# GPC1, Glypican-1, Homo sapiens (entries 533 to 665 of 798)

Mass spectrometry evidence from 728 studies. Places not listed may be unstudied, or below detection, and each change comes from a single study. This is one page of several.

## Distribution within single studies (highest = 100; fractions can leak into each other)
upper aerodigestive tract cancer cell lines 100, esophagus cancer cell lines 93, pleura cancer cell lines 82, central nervous system cancer cell lines 76, down to haematopoietic and lymphoid cancer cell lines 9
BT-20 cells 100, CAL-51 cells 86, HCC38 cells 82, MCF7 cells 63, down to T47D cells 34
HCC1937 cells 100, BT-549 cells 43, MDA-MB-231 cells 36, HCC1599 cells 34, down to HCC2157 cells 21
hepatic stellate cells 100, liver sinusoidal endothelial cells 26
foreskin fibroblasts 100, embryoid bodies 20, induced pluripotent stem cells 19
RKO cells 100, HT-29 cells 55, induced pluripotent stem cells 46
foreskin fibroblasts 100, embryoid bodies 50, embryonic stem cells 44
foreskin fibroblasts 100, embryoid bodies 36, embryonic stem cells 35
REH cells 100, CCRF-HSB-2 cells 63, Kasumi-10 cells 49, HAL-01 cells 44, down to Kasumi-2 cells 7
KYSE-270 cells 100, COR-L24 cells 60, SU.86.86 cells 30, TT cells 18
lateral ganglionic eminence 100, striatum 82, medial ganglionic eminence 76, subplate 74, down to dorsal subventricular zone 65
CAL-33 cells 100, SK-N-AS cells 22, HEK293T cells 7, Jurkat cells 1
white adipose tissue 100, adipocytes 14, stromal vascular fraction 10
U2OS cells 100, RPE1 cells 36, HCT116 cells 30, HEK293T cells 7
SNU-387 cells 100, SNU-182 cells 44, HuH-1 cells 42, HuH-6 cells 23, down to Huh7 cells 1
cancer-associated fibroblasts culture medium 100, colorectal cancer cell lines culture medium 65, lung cancer cell lines culture medium 46, pancreatic cancer cell lines culture medium 42
HPAC cells 100, SW1990 cells 91, AsPC-1 cells 65, MIA PaCa-2 cells 29, down to PANC-1 cells 20
SNU-387 cells 100, SNU-182 cells 44, HuH-1 cells 43, Huh-6 cells 24, down to Huh7 cells 1
NCI-H1437 cells culture medium 100, NCI-H1975 cells culture medium 85, NCI-H23 cells culture medium 13
GIN31 cells membranes 100, GIN8 cells membranes 30
SK-OV-3 cells 100, IGROV1 cells 55, KURAMOCHI cells 32, A2780 cells 25, down to NIH:OVCAR-3 cells 24
fractions of neural stem cells: nucleus 100, cytosol 44, whole 43
fractions of HEK293T cells: SEC61b-positive ER membrane vesicles 100, microsomes 41, whole 30
fractions of aorta: anion exchange late peak 100, anion exchange early peak 12, whole extract 2
fractions of MDA-MB-231 cells: large extracellular vesicles 100, small extracellular vesicles 36, motile vesicles 2, blebbisomes 2

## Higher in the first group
human A375 melanoma cells; riboflavin-deficient vs 1 µM riboflavin medium, 96 h: 2.4× (n=5)
human A375 melanoma cells; riboflavin-deficient vs 1 µM riboflavin medium, 144 h: 3.1× (n=5)
human A549 lung adenocarcinoma cells; bleomycin (60 ug/mL, 72 h) vs DMSO control: 2.1× (n=5)
human A549 lung adenocarcinoma cells; dexamethasone (1 µM, 48 h) vs untreated: 1.6× (n=4)
human A549 lung carcinoma cells; cisplatin vs dimethylformamide vehicle: 1.8× (n=5)
human A549-ACE2 cells; tubercidin vs DMSO, SARS-CoV infected: 1.7× (n=4)
human A549-ACE2 cells; tubercidin vs DMSO, SARS-CoV-2 infected: 1.6× (n=4)
human A673 Ewing sarcoma cells; 3D culture vs 2D adherent culture, control shGFP cells: 1.4× (n=3)
human A673 Ewing sarcoma cells with doxycycline-inducible EWSR1-FLI1 shRNA; doxycycline-induced EWSR1-FLI1 knockdown vs untreated: 1.6× (n=3)
human acute myeloid leukaemia cells; TGS1 knockdown vs control shRNA: 1.7× (n=3)
angular gyrus of human brain, sarkosyl-insoluble fraction; Alzheimer's disease vs age-matched controls: 1.6× (n=44)
human ASC/TERT1 adipose-derived mesenchymal stem cells carrying an empty vector; osteogenic induction for 14 days vs growth medium (day 0), mock control cells: 2.1× (n=3)
surgically resected breast tissue from patients with triple-negative breast cancer; triple-negative breast tumor vs matched adjacent non-tumor tissue: 1.5× (n=9)
brain microvessels isolated from post-mortem human cortex; development group (neonates and infants) vs children and adults: 2.5× (n=10)
human cerebral organoids derived from stem cells; day 70 vs day 0 of differentiation: 1.4× (n=4)
human cerebral organoids derived from stem cells; day 120 vs day 0 of differentiation: 1.6× (n=4)
human colon cancer epithelial cells in culture; PCM554 vs control: 2× (n=3)
cultured human cells; covalent PIN1 inhibitor CL41 vs DMSO: 1.6× (n=2)
cultured human cells; covalent PIN1 inhibitor CL71 vs DMSO: 1.7× (n=2)
cultured human cells; covalent PIN1 inhibitor CL74 vs DMSO: 2× (n=2)
human Daoy medulloblastoma cells; LIN28B siRNA vs non-targeting control siRNA: 2× (n=3)
human neural stem cells differentiated in culture for 14 days vs human neural stem cells in culture; 14 days of differentiation (PBS) vs undifferentiated: 2.6× (n=3)
conditioned medium of patient-derived human glioblastoma cell lines MGG4, MGG6 and MGG8; differentiated glioma cells vs glioma stem-like cells: 9.9× (n=3)
human GSC456 glioblastoma stem cells; YRDC knockdown vs control knockdown, both in high threonine medium: 2.2× (n=4)
human HCC827 lung adenocarcinoma cells; gefitinib-resistant HCC827/GR vs parental HCC827: 1.9× (n=3)
human HCT116 colorectal carcinoma cells; auranofin vs untreated control: 2.2× (n=3)
human HEK293 Flp-In T-REx cells with tetracycline-induced KRAS-APEX2 fusion; KRAS G13D vs wild-type KRAS expression: 1.7× (n=3)
human HEK293 cells; AOX expression in COX6B1 knockout vs COX6B1 knockout: 2.1× (n=3)
human HEK293T cells; chronic heat stress 39 °C for 4 days vs 37 °C, wild type: 1.6× (n=3)
human HEK293T cells; cPDS vs untreated: 2.6× (n=5)
human HT-1080 fibrosarcoma cells; miR-940 overexpression vs control pre-miR transfection: 2.1× (n=4)
human HT-1080 fibrosarcoma cells; RSL3 vs vehicle (DMSO): 1.7× (n=3)
human hTERT RPE-1 retinal pigment epithelial cells; ionizing radiation-induced senescence vs proliferating cells: 1.7× (n=4)
human hTERT-RPE-1 cells synchronised with palbociclib; 6 h (S phase) vs 0 h after release from palbociclib arrest: 1.4× (n=2)
proliferative early-passage human IMR90 lung fibroblasts; DMAG-17 (3 days) vs untreated: 2× (n=3)
human IMR90 lung fibroblasts; replicative senescence vs proliferative: 1.7× (n=4)
human hiPSC-derived Ngn2-induced neurons vs human hiPSCs; Ngn2-induced neurons (18 days) vs hiPSCs: 20× (n=2)
H9 human embryonic stem cells differentiating into induced neurons by NGN2 induction; day 1 vs day 0 of neuronal differentiation: 2.7× (n=2)
H9 human embryonic stem cells differentiating into induced neurons by NGN2 induction; day 2 vs day 0 of neuronal differentiation: 4.5× (n=2)
H9 human embryonic stem cells differentiating into induced neurons by NGN2 induction; day 4 vs day 0 of neuronal differentiation: 3.2× (n=2)
H9 human embryonic stem cells differentiating into induced neurons by NGN2 induction; day 6 vs day 0 of neuronal differentiation: 3.1× (n=2); this study has 5 more such comparisons
human iPSC-derived cells carrying doxycycline-inducible NGN2, cultured feeder-free; day 14 of neuronal induction vs undifferentiated iPSCs: 2.9× (n=3)
human iPSC-derived cardiomyocytes; day 60 vs day 5 of maturation, wild type: 24× (n=3)
human iPSC-derived cardiomyocytes; day 60 vs day 5 of maturation, cTnC D65A mutant: 4.3× (n=3)
human induced pluripotent stem cells differentiated into keratinocytes in culture; day 17 of differentiation vs day 0: 2.2× (n=5)
human induced pluripotent stem cells differentiated into keratinocytes in culture; passage 0 vs day 17 of differentiation: 2.1× (n=5)
human KOLF2.1J iPSCs differentiated into neurons in culture; day 3 of neuronal differentiation vs undifferentiated iPSCs: 3.4× (n=5)
human KOLF2.1J iPSCs differentiated into neurons in culture; day 7 of neuronal differentiation vs undifferentiated iPSCs: 6.6× (n=5)
human KOLF2.1J iPSCs differentiated into neurons in culture; day 10 of neuronal differentiation vs undifferentiated iPSCs: 4.6× (n=5)
human KOLF2.1J iPSCs differentiated into neurons in culture; day 14 of neuronal differentiation vs undifferentiated iPSCs: 4.6× (n=5); this study has 2 more such comparisons
human NGN3-inducible iPSC-derived neurons (NGN3m line) differentiated in culture; day 5 vs day 0 of doxycycline-induced NGN3 differentiation: quantified only in Day 5 (n=3)
human NGN3-inducible iPSC-derived neurons (NGN3m line) differentiated in culture; day 5 vs day 3 of doxycycline-induced NGN3 differentiation: quantified only in Day 5 (n=3)
human Ff-I01 iPSCs differentiated into hepatocyte-like cells in 2D culture; day 4 of differentiation vs day 0 iPSCs: 2.6× (n=2)
human Ff-I01 iPSCs differentiated into hepatocyte-like cells in 2D culture; day 7 of differentiation vs day 0 iPSCs: 5.5× (n=3)
human Ff-I01 iPSCs differentiated into hepatocyte-like cells in 2D culture; day 9 of differentiation vs day 0 iPSCs: 4.2× (n=3)
human Ff-I01 iPSCs differentiated into hepatocyte-like cells in 2D culture; day 11 of differentiation vs day 0 iPSCs: 2.9× (n=3); this study has 2 more such comparisons
human K029A melanoma cells; pitavastatin (24 h) vs DMSO, in BRAF-inhibitor resistant cells: 1.8× (n=3)
human K029A melanoma cells; chronic BRAF-inhibitor resistant vs parental, both DMSO-treated: 1.9× (n=3)
kidney organoids differentiated from human induced pluripotent stem cells; day 34 vs day 22 of differentiation: 3.2× (n=3)
immortalized human KM155C25 skeletal muscle satellite cells; differentiation day 2 (48 h) vs proliferating myoblasts (day -1): 1.6× (n=3)
immortalized human KM155C25 skeletal muscle satellite cells; differentiation day 3 (72 h) vs proliferating myoblasts (day -1): 2.2× (n=3)
immortalized human KM155C25 skeletal muscle satellite cells; differentiation day 4 (96 h) vs proliferating myoblasts (day -1): 2.1× (n=3)
human LUHMES cells differentiated towards neurons in culture; day 15 of differentiation vs day 0, wild type: 1.7× (n=3)
lung tissue of non-small cell lung cancer patients; lung tumor vs normal tumor-adjacent tissue: 1.5× (n=25)
membrane proteins from human lung adenocarcinoma cell lines; CL1-5 cell line vs CL1-0 cell line: 3.7× (n=3)
early-stage non-small cell lung cancer tumours; squamous cell carcinoma vs adenocarcinoma: 2.3× (n=32)
primary non-small cell lung tumours from patients; squamous cell carcinoma vs adenocarcinoma: 3.6× (n=24)
human MCF7 breast cancer cells; long-term estrogen-deprived (LTED) vs parental, both serum-starved and unstimulated: 1.6× (n=3)
human MCF7 breast cancer cells; long-term estrogen-deprived (LTED) cells in their own estrogen-free medium vs parental cells in normal medium: 1.7× (n=3)
human MDA-MB-231 breast cancer cells; palbociclib (7 days) vs DMSO, in serum-containing medium: 1.9× (n=2)
human MDA-MB-231 breast cancer cells; palbociclib (7 days) vs DMSO, serum-free medium for the last 24 h: 1.4× (n=3)
human MO3.13 oligodendroglial cell line; PMA (96 h) vs untreated: 1.8× (n=3)
immortalized human skeletal muscle cells (7304.1 line) in differentiation medium vs immortalized human skeletal muscle cells (7304.1 line) in proliferation medium; differentiation medium vs proliferation medium: 1.6× (n=3)
human NB1 neuroblastoma cells; ALKAL2 with lorlatinib vs ALKAL2 alone, 24 h: 1.5× (n=2)
human NCI-H1975 lung carcinoma cells; TGF-beta (24 h) vs unstimulated: quantified only in H1975 TGF-beta (n=3)
3D neural stem cell spheroids derived from human SBAD2 iPSCs by neural induction vs human SBAD2 induced pluripotent stem cells; day 21 neural stem cells vs day 0 iPSCs: quantified only in D21 control (n=5)
human pancreatic ductal adenocarcinoma cells; sotorasib (3 days) vs DMSO: 1.5× (n=3)
human pancreatic ductal adenocarcinoma cells; sotorasib (5 days) vs DMSO: 1.8× (n=3)
human pancreatic ductal adenocarcinoma cells; JWJ-01-306 (5 days) vs DMSO: 1.6× (n=3)
human PaTu-8988T pancreatic cancer cells; 5 uM brequinar (24 h) vs DMSO: 1.7× (n=3)
human PC3 cells; compound T (48 h) vs DMSO: 1.7× (n=3)
human ReNcell neural stem cells differentiated into neurons; day 3 vs day 0 of neuronal induction, 2D culture: 2.5× (n=2)
human ReNcell neural stem cells differentiated into neurons; day 8 vs day 0 of neuronal induction, 2D culture: 3.3× (n=2)
human ReNcell neural stem cells differentiated into neurons; day 18 vs day 0 of neuronal induction, 2D culture: 2.9× (n=2)
human ReNcell neural stem cells differentiated into neurons; day 3 vs day 0 of neuronal induction, 3D culture: 2× (n=2); this study has 2 more such comparisons
human induced pluripotent stem cell-derived retinal pigment epithelium monolayers; 48 h after enzymatic dissociation vs undissociated monolayer: 1.5× (n=3)
human RPE1 cells arrested in G1 with palbociclib; palbociclib alone (enlarged) vs palbociclib plus Torin1 for 6 days: 1.7× (n=3)
human SEM B-cell acute lymphoblastic leukemia cells carrying an auxin-inducible degron on CTCF; CTCF degradation by IAA (12 h) vs untreated: 1.5× (n=3)
human SEM B-cell acute lymphoblastic leukemia cells carrying an auxin-inducible degron on CTCF; CTCF degradation by IAA (24 h) vs untreated: 1.5× (n=3)
human SH-SY5Y neuroblastoma cells; differentiated vs undifferentiated, wild type: 2.5× (n=3)
human SH-SY5Y neuroblastoma cells; heterozygous USP7 knockout vs wild type, undifferentiated: 2.1× (n=3)
human SH-SY5Y neuroblastoma cells; FT671 vs DMSO, undifferentiated: 2.4× (n=3)
human pluripotent stem cells differentiating into cerebral organoids; 4 days vs 0 min of differentiation: 1.6× (n=4)
human pluripotent stem cells differentiating into cerebral organoids; 8 days vs 0 min of differentiation: 1.8× (n=4)
human SW1222 colorectal cancer cells; hypoxia vs normoxia, both at pH 6.4: 1.6× (n=3)
human SW1222 colorectal cancer cells; acidic pH 6.4 vs pH 7.4, both in hypoxia: 2× (n=3)
human naive pluripotent stem cells differentiated in 2D culture toward trophectoderm; 2% DMSO vs N2B27 medium without DMSO: 2.1×
human U2OS osteosarcoma cells; Nutlin-3a (24 h) vs DMSO, in parental cells: 3× (n=10)
human U2OS osteosarcoma cells; Nutlin-3a (24 h) vs DMSO, in RFX7 knock-out cells: 2× (n=10)
human UM-Chor1 chordoma cells expressing Cas9; TBXT-inhibiting DARPin D4 vs control DARPin E3_5, both with non-targeting sgRNA: 2.4× (n=3)
human UM-Chor1 chordoma cells expressing Cas9; TBXT-inhibiting DARPin D4 vs control DARPin E3_5, both with IGFBP3 knockout: 1.7× (n=3)

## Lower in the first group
human 22Rv1 prostate cancer cells vs human RWPE-1 benign prostate epithelial cells; 22Rv1 prostate cancer cells vs benign RWPE-1 cells, both in MEM: quantified only in RWPE-1 MEM (n=3)
human A1847 ovarian cancer cells; dBET6-resistant vs parental: 2× (n=4)
human A549 cells; PR8 wild-type influenza A virus infection vs mock: 2× (n=6)
human A549 cells; PR8 virus with NS1 F103/M106 infection vs mock: 2.4× (n=6)
human A549 cells; influenza A virus infection (18 h) vs mock: 2.4× (n=3)
brain organoids derived from human induced pluripotent stem cells; prototypic OROV BeAn infection vs mock: 2.2× (n=3)
primary normal human bronchial epithelial cells (NHBE) grown in culture; SARS-CoV infection vs mock, both vehicle-treated: 1.7× (n=6)